Uncharacterized protein (CHLRE_12g520600v5) in Chlamydomonas reinhardtii

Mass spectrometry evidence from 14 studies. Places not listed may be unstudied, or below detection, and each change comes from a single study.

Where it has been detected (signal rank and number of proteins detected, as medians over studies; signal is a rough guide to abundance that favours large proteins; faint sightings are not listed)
- cultured cells; no. 620 of 2600 (12 studies, middle half 570 to 790)

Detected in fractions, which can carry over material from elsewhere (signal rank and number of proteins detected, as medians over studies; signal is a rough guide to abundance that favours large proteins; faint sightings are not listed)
- cultured cells, thylakoids; no. 590 of 2200 (1 study)

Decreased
- very low CO2 (24 h) vs high CO2, in wild type, in Chlamydomonas reinhardtii CC-4349 cells grown photoautotrophically: 2-fold (n=6)

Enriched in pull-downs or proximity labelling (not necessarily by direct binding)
- uL5c-HA pull-down vs untagged control, both after 15 min at 40 °C, in anti-HA pull-downs of plastid ribosomes (uL5c-HA) from Chlamydomonas reinhardtii CC-1690 cells vs anti-HA pull-downs from Chlamydomonas reinhardtii CC-1690 cells without HA-tagged protein: 4.8-fold (n=3)